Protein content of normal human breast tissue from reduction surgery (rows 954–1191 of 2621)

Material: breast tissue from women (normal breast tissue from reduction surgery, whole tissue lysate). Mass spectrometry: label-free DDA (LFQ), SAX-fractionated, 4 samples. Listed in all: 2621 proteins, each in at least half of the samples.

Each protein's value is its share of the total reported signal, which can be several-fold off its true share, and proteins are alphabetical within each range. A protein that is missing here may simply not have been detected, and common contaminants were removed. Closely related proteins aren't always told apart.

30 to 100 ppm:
• ACAA1
• ACTBL2
• ACTR1B
• ACY1
• AK4
• ANO6
• AP1B1
• AP2M1
• APPL1
• ARPC5
• ATP5MK
• ATP5PF
• C6
• CAMK2D
• CAP2
• CCDC22
• CD5L
• CHCHD3
• CISD1
• COPS4
• COX5A
• CPA3
• CPNE1
• CPT2
• CSNK2A1/CSNK2A3
• CTBP1
• CTPS2
• CYC1
• CZIB
• DDX19B
• DDX3X/DDX3Y
• DDX5
• DDX6
• DNPEP
• DPT
• DYNC1LI2
• DYNLL1
• EIF3C/EIF3CL
• EIF3D
• EIF3L
• EIF4A2
• EIF6
• ELOC
• ENO2
• EPB41L1
• EPB41L3
• ERGIC1
• ESYT2
• FAM114A1
• FAM162A
• FARSB
• FBLN2
• FKBP10
• FKBP5
• FLOT1
• FLOT2
• GAA
• GALK1
• GET3
• GGCT
• GLRX
• GLS
• GNAI3
• GNG2
• GNPDA1
• GPD1L
• GPX3
• GSS
• GSTM1
• GSTT1
• GTF2I
• GYPA
• H6PD
• HARS1
• HBG2
• HEXB
• HK2
• HNMT
• HNRNPA0
• HNRNPDL
• HNRNPH2
• HPR
• HSPH1
• IDH3G
• IGF2R
• IGLV3-10
• IGLV3-21
• IKBKB
• IPO9
• ITGA1
• ITGAV
• IVD
• LAMTOR1
• LIMA1
• LMCD1
• LRRC59
• LSM2
• LSS
• MAP1B
• MAP2K2
• MAT2A
• MCCC1
• MMUT
• MRC1
• MTDH
• MXRA5
• MYLK
• NACA
• NAP1L1
• NAPRT
• NAXE
• NDUFA10
• NDUFA13
• NDUFS2
• NIBAN1
• NIBAN2
• NME1
• NOP56
• NQO1
• NQO2
• NSFL1C
• NUDT5
• OLFML3
• OPLAH
• PAK2
• PALLD
• PALM
• PCCA
• PDHX
• PECAM1
• PFKM
• PGRMC1
• PITHD1
• PITPNB
• PLEKHO2
• POR
• PPP1CA
• PPP2CA
• PRKAR1A
• PSMA3
• PSMB1
• PSMB2
• PSMD14
• PTBP1
• PTGES3
• PUF60
• QARS1
• RANBP1
• RAP1A
• RBBP4
• RECQL
• RPA1
• RPL30
• RPL8
• RPS10/RPS10P5
• RPS15A
• RPS18
• RPS19
• RPS25
• RPS28
• RPS7
• S100A13
• S100A9
• SEC23A
• SERPINA7
• SF3B1
• SFXN3
• SH3GL1
• SH3KBP1
• SHMT2
• SKP1
• SLC19A3
• SLC25A24
• SLC3A2
• SNCA
• SNRNP200
• SNRPD3
• SNX3
• SOD3
• SPCS1
• SPR
• SRP14
• SRP72
• SRPRB
• SRSF7
• SSBP1
• STAT3
• STAT5B
• SUGT1
• TBCB
• THBS2
• TMED9
• TMX1
• TOM1
• TPR
• TRAP1
• TSPO
• TUBA4A
• TUBB3
• TXNDC17
• UBE2M
• UBR4
• UCHL1
• VAPA
• VPS29
• XPO1
• ZFR

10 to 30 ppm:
• AHCYL1
• AIP
• ARL8B
• ATP6V1E1/ATP6V1E2
• COX6C
• CPPED1
• CTNNB1
• EIF3E
• EIF4E
• FUBP1
• GLIPR2
• GSPT1
• GYS1
• ME2
• NDUFA9
• NPTN
• NUDC
• OXSR1
• PSMD5
• RAB21
• RAB8A
• RMDN1
• SF3A1
• SRSF2
• SWAP70
• TKFC
• TNPO1
• TPP1
• TSTD1
• USP9X
• VPS4B